# Protein transport protein Sec61 subunit alpha isoform 2 (SEC61A2), Homo sapiens

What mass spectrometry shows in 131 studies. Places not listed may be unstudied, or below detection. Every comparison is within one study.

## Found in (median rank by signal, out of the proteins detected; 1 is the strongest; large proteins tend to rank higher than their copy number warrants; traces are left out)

- trophectoderm-like cells; rank 880 of 8600 (1 study)
- pheochromocytoma cells; rank 600 of 3600 (1 study)
- neuroepithelial stem cells; rank 590 of 3200 (1 study)
- sperm; rank 740 of 5000 (5 studies, 350 to 3500)
- differentiated neurons; rank 730 of 3200 (1 study)
- pancreatic cancer cells; rank 1000 of 6300 (1 study)
- iPSC-derived dopaminergic neurons; rank 1400 of 8800 (1 study)
- Mast97 cells; rank 1500 of 8700 (1 study)
- HaCaT cells; rank 1200 of 5800 (2 studies, 680 to 1800)
- KCNR cells; rank 1700 of 8700 (1 study)
- aortic smooth muscle cells; rank 1300 of 5300 (1 study)
- endometrium; rank 1200 of 4000 (1 study)
- SEM cells; rank 1800 of 8100 (1 study)
- HT-29 cells; rank 1900 of 9400 (2 studies, 1700 to 2100)
- MAST109 cells; rank 1800 of 8700 (1 study)
- HFFF-TERT fibroblasts (Homo sapiens with Human betaherpesvirus 5); rank 1800 of 7800 (1 study)
- adrenal gland; rank 1300 of 3600 (1 study)
- thyroid; rank 1000 of 2200 (1 study)
- placenta; rank 1200 of 2500 (1 study)
- lymphoma cell lines; rank 2400 of 9100 (1 study)
- ovary; rank 1200 of 2300 (1 study)
- tonsil; rank 1300 of 2200 (1 study)
- induced neurons; rank 2800 of 8700 (2 studies, 2000 to 3500)
- heart; rank 1600 of 2800 (1 study)
- prostate; rank 1700 of 2500 (1 study)
- HFFF-TERT fibroblasts (Homo sapiens with human cytomegalovirus); rank 2900 of 7300 (1 study)
- Flp-In T-REx 293 cells; rank 3200 of 8300 (1 study)
- DLD-1 cells; rank 3200 of 8100 (2 studies, 2000 to 4400)
- telencephalic organoids; rank 2700 of 5900 (1 study)
- iPSC-derived cortical neurons; rank 2600 of 5500 (2 studies, 2500 to 2800)
- HT-1080 cells; rank 3400 of 8200 (1 study)
- iPSC-derived cardiomyocytes; rank 3000 of 6500 (3 studies, 2100 to 4000)
- medulloblastoma; rank 3200 of 7200 (1 study)
- HEK293 cells; rank 3300 of 7100 (16 studies, middle half 1700 to 4500)
- LGG275 astrocytoma cells; rank 2900 of 5300 (1 study)
- induced pluripotent stem cells; rank 3700 of 7900 (11 studies, middle half 2300 to 4400)
- neural stem cells; rank 3800 of 8400 (2 studies, 3400 to 4300)
- iPSC-derived neurons; rank 3700 of 7400 (2 studies, 3500 to 3800)
- iPSC-derived astrocytes; rank 3600 of 6800 (2 studies, 2400 to 4800)
- T-REx-293 cells; rank 4200 of 8900 (1 study)
- fibroblasts (Homo sapiens with human cytomegalovirus); rank 3600 of 6600 (1 study)
- SH-SY5Y cells; rank 3800 of 7500 (9 studies, middle half 2000 to 4400)
- prefrontal cortex; rank 4200 of 8500 (1 study)
- MIA PaCa-2 cells; rank 4300 of 8600 (1 study)
- cortical organoids; rank 3300 of 4900 (3 studies, 1900 to 3700)
- EGI-1 cells; rank 3800 of 5800 (1 study)
- iPSC-derived cardiac cells; rank 4100 of 6800 (1 study)
- HEK293T cells; rank 4400 of 7600 (7 studies, 1600 to 6100)
- HAP1 cells; rank 4500 of 7200 (5 studies, 4100 to 6500)
- embryoid bodies; rank 5200 of 9500 (1 study)
- QBI-293 cells; rank 4500 of 7000 (1 study)
- MFM223 and MDA-MB-231 cells; rank 4500 of 6900 (1 study)
- 293T cells; rank 4900 of 7600 (1 study)
- SW1463 cells; rank 5300 of 8600 (1 study)
- 293T cells (Homo sapiens with Severe acute respiratory syndrome coronavirus 2); rank 5000 of 7600 (1 study)
- placenta barrier model; rank 4800 of 7000 (1 study)
- fibroblasts (Homo sapiens with Human betaherpesvirus 5); rank 4800 of 6900 (1 study)
- OV231 cells; rank 5000 of 7200 (1 study)
- iPSC-derived neuronal cells; rank 5200 of 7600 (1 study)
- HEK293 Flp-In cells; rank 5500 of 8400 (1 study)
- embryonic stem cells; rank 5500 of 8300 (2 studies, 4600 to 6400)
- NCI-H660 cells; rank 6300 of 9500 (1 study)
- Merkel cell carcinoma xenograft tumor (Homo sapiens with Mus musculus); rank 7200 of 11000 (1 study)

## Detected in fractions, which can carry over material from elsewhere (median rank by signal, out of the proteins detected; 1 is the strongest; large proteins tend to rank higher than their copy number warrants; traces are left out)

- HEK293T cells, SEC61b-positive ER membrane vesicles; rank 45 of 1700 (1 study)
- lung, extracellular vesicles; rank 110 of 1800 (1 study)
- HEK293T cells, REEP5-positive ER membrane vesicles; rank 260 of 3700 (1 study)
- HEK293T cells, microsomes; rank 820 of 5600 (1 study)

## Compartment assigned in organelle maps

- endoplasmic reticulum; MRC-5 cells, fibroblasts, HEK293 cells, A549 cells

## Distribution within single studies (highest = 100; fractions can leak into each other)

- BT-549 cells 100, HCC1187 cells 67, HCC1954 cells 43, HCC1569 cells 41, down to SK-BR-3 cells 27
- MDA-MB-157 cells 100, CAL-51 cells 75, HCC1143 cells 72, HCC38 cells 62, down to BT-20 cells 36
- Huh7 cells 100, HuH-6 cells 84, PLC/PRF/5 cells 77, SNU-387 cells 68, down to HuH-1 cells 33
- Huh7 cells 100, Huh-6 cells 84, PLC/PRF/5 cells 76, SNU-387 cells 67, down to HuH-1 cells 33
- fractions of HEK293T cells: REEP5-positive ER membrane vesicles 100, microsomes 7, whole 3
- fractions of HEK293T cells: SEC61b-positive ER membrane vesicles 100, microsomes 6, whole 3
- fractions of MDA-MB-231 cells: motile vesicles 100, large extracellular vesicles 55, blebbisomes 23, small extracellular vesicles 2

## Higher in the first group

- 3D culture vs 2D adherent culture, control shGFP cells — human A673 Ewing sarcoma cells — 1.5× (n=3)
- STBD1 siRNA knockdown vs control siRNA — human clear cell renal cell carcinoma (ccRCC) cell line cells — 2.4× (n=3)
- day 25 vs day 0 of differentiation — human cerebral organoids derived from stem cells — 1.4× (n=4)
- cortical organoids (IDMA medium) vs undifferentiated iPSCs — 10-week cortical organoids differentiated from human induced pluripotent stem cells vs human induced pluripotent stem cells (UCLiOO017-A-1 line) — quantified only in IDMA organoid (n=3)
- cortical organoids (BrainPhys medium) vs undifferentiated iPSCs — 10-week cortical organoids differentiated from human induced pluripotent stem cells vs human induced pluripotent stem cells (UCLiOO017-A-1 line) — quantified only in BrainPhys organoid (n=3)
- 14 days of differentiation (PBS) vs undifferentiated — human neural stem cells differentiated in culture for 14 days vs human neural stem cells in culture — 2.4× (n=3)
- Ngn2-induced neurons (18 days) vs hiPSCs — human hiPSC-derived Ngn2-induced neurons vs human hiPSCs — 2.7× (n=2)
- day 1 vs day 0 of neuronal differentiation — H9 human embryonic stem cells differentiating into induced neurons by NGN2 induction — 1.4× (n=2)
- day 2 vs day 0 of neuronal differentiation — H9 human embryonic stem cells differentiating into induced neurons by NGN2 induction — 1.4× (n=2)
- day 6 vs day 0 of neuronal differentiation — H9 human embryonic stem cells differentiating into induced neurons by NGN2 induction — 1.6× (n=2)
- day 8 vs day 0 of neuronal differentiation — H9 human embryonic stem cells differentiating into induced neurons by NGN2 induction — 1.4× (n=2); this study has 2 more such comparisons
- iPSC 201B7 vs parental dermal fibroblasts — human induced pluripotent stem cells 201B7 vs human dermal fibroblasts HDF1388 in culture — quantified only in iPSC (n=3)
- day 60 vs day 5 of maturation, cTnC D65A mutant — human iPSC-derived cardiomyocytes — 3.7× (n=3)
- day 7 of neuronal differentiation vs undifferentiated iPSCs — human KOLF2.1J iPSCs differentiated into neurons in culture — 2.3× (n=5)
- day 10 of neuronal differentiation vs undifferentiated iPSCs — human KOLF2.1J iPSCs differentiated into neurons in culture — 2.1× (n=5)
- compound T (48 h) vs DMSO — human LNCaP cells — 1.8× (n=3)
- large cell neuroendocrine carcinoma vs adenocarcinoma — early-stage non-small cell lung cancer tumours — 1.5× (n=10)
- 5 uM brequinar (24 h) vs DMSO — human PaTu-8988T pancreatic cancer cells — 1.4× (n=3)
- compound T (48 h) vs DMSO — human PC3 cells — 1.6× (n=3)
- day 3 vs day 0 of neuronal induction, 2D culture — human ReNcell neural stem cells differentiated into neurons — 2× (n=2)
- day 8 vs day 0 of neuronal induction, 2D culture — human ReNcell neural stem cells differentiated into neurons — 2.1× (n=2)
- day 18 vs day 0 of neuronal induction, 2D culture — human ReNcell neural stem cells differentiated into neurons — 2.1× (n=2)
- day 8 vs day 0 of neuronal induction, 3D culture — human ReNcell neural stem cells differentiated into neurons — 1.8× (n=2)
- day 18 vs day 0 of neuronal induction, 3D culture — human ReNcell neural stem cells differentiated into neurons — 2.1× (n=2)
- rosiglitazone vs DMSO (8 days) — in vitro differentiated human SGBS adipocytes — 1.6× (n=3)
- 10 µM TBBPA vs DMSO (8 days) — in vitro differentiated human SGBS adipocytes — 1.9× (n=4)
- 10 µM TBBPS vs DMSO (8 days) — in vitro differentiated human SGBS adipocytes — 1.5× (n=4)
- differentiated vs undifferentiated, wild type — human SH-SY5Y neuroblastoma cells — quantified only in Diff WT (n=3)
- FT671 vs DMSO, undifferentiated — human SH-SY5Y neuroblastoma cells — 2.2× (n=3)
- retinoic acid in 10% FBS for 6 days vs undifferentiated — human SH-SY5Y neuroblastoma cells — 3.2× (n=3)
- retinoic acid then retinoic acid plus TPA in 10% FBS for 6 days vs undifferentiated — human SH-SY5Y neuroblastoma cells — 2.9× (n=3)

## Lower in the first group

- dexamethasone (1 µM, 48 h) vs untreated — human A549 lung adenocarcinoma cells — 1.6× (n=4)
- hESC-macrophage engraftment vs no macrophages, day 3 — engineered cardiac microtissues from human embryonic stem cell-derived cardiomyocytes and fibroblasts — 1.5× (n=7)
- 90 days of differentiation vs undifferentiated stem cells — human neocortex-derived neuroepithelial stem cell cultures — 1.8× (n=3)
- embryoid body differentiation vs undifferentiated stem cells — embryoid bodies differentiated from human HS980 embryonic stem cells vs human HS980 embryonic stem cells — 1.6× (n=3)
- DMAG-17 (3 days) vs untreated — proliferative early-passage human IMR90 lung fibroblasts — 1.5× (n=3)
- iPSC-derived endothelial cells (day 21) vs undifferentiated iPSCs — human iPSC-derived endothelial cells vs human induced pluripotent stem cells — 7.4× (n=3)
- day 17 of differentiation vs day 0 — human induced pluripotent stem cells differentiated into keratinocytes in culture — 3.3× (n=5)
- 10 nM R1881 vs ethanol vehicle — human LNCaP cells grown in charcoal-stripped serum medium — 2.3× (n=3)
- CL1-5 cell line vs CL1-0 cell line — membrane proteins from human lung adenocarcinoma cell lines — 1.5× (n=3)
- FB23-2 (8 µM, 24 h) vs DMSO — patient-derived SU-DIPGXIII diffuse midline glioma cells — quantified only in DMSO control (n=3)
- temozolomide for 6 days vs untreated — human U251 glioblastoma cells under continuous temozolomide treatment — 1.9× (n=5)
- temozolomide for 10 days vs untreated — human U251 glioblastoma cells under continuous temozolomide treatment — 1.5× (n=5)
- temozolomide for 13 days vs untreated — human U251 glioblastoma cells under continuous temozolomide treatment — 1.6× (n=5)
- TBXT-inhibiting DARPin D4 vs control DARPin E3_5, both with non-targeting sgRNA — human UM-Chor1 chordoma cells expressing Cas9 — 1.6× (n=3)

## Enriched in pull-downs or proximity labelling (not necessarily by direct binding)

- wild-type envelope pull-down vs control pull-down — anti-FLAG pull-downs from human HaCaT keratinocytes expressing FLAG-tagged dengue virus envelope protein — quantified only in HaCaT WT E (n=3)
- E273T envelope pull-down vs control pull-down — anti-FLAG pull-downs from human HaCaT keratinocytes expressing FLAG-tagged dengue virus envelope protein — quantified only in HaCaT E273T (n=3)
- wild-type GCase pull-down vs empty vector control — anti-FLAG pull-downs from human Flp-In T-REx HEK293 cells inducibly expressing V5-FLAG-tagged GCase or empty vector — 4.7× (n=2)
- E326K GCase pull-down vs empty vector control — anti-FLAG pull-downs from human Flp-In T-REx HEK293 cells inducibly expressing V5-FLAG-tagged GCase or empty vector — 4.8× (n=2)
- L444P GCase pull-down vs empty vector control — anti-FLAG pull-downs from human Flp-In T-REx HEK293 cells inducibly expressing V5-FLAG-tagged GCase or empty vector — 4.5× (n=2)
- FAM134B BiCAP pull-down vs control vector pull-down — anti-GFP BiCAP pull-downs from human HEK293T cells co-expressing V1 and V2 constructs — 6.1× (n=3)
- PLD3-FLAG pull-down vs untagged PLD3 control — anti-FLAG pull-downs from human HEK293T cells co-expressing PLD3 and FICD — quantified only in PLD3-FLAG bait (n=3)
- wild-type envelope pull-down vs control pull-down — anti-FLAG pull-downs from human Huh7 cells expressing FLAG-tagged dengue virus envelope protein — quantified only in Huh7 WT E (n=3)
- E273T envelope pull-down vs control pull-down — anti-FLAG pull-downs from human Huh7 cells expressing FLAG-tagged dengue virus envelope protein — quantified only in Huh7 E273T (n=3)

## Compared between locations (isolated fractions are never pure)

- isolated cerebral vessels vs bulk cortical tissue — cortical brain tissue of healthy adult humans — 7× higher (n=4)
- microsomes vs cell lysate — human HEK293T cells expressing cleavable epitope-tagged REEP5 — 2.1× higher (n=3)
- microsomes vs cell lysate — human HEK293T cells expressing cleavable epitope-tagged SEC61b — 2.3× higher (n=3)
- neurites vs somata, wild-type ZNF804A — Homo sapiens iPSC-derived cortical neurons — 2.4× lower (n=5)
- MoVes vs small EVs — extracellular vesicles from human MDA-MB-231 breast cancer cells — 50× higher (n=3)